# SAOUHSC_00574 Phosphate acetyltransferase in Staphylococcus aureus

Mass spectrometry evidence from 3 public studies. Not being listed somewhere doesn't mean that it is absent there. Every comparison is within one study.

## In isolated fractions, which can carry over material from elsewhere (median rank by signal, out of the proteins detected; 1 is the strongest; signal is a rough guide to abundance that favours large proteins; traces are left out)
- cultured cells, cell surface: rank 120 of 750 (1 study)

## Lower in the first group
- A549 cell infection environment vs TSB medium, in ciprofloxacin-resistant Staphylococcus aureus (strain NCTC 8325 background): 1.6x (n=3)

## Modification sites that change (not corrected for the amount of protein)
- S55 phosphorylation (Q2G0J0): stp deletion vs wild type, in Staphylococcus aureus cultures exposed to acidic DMEM: quantified only in wild type (n=4)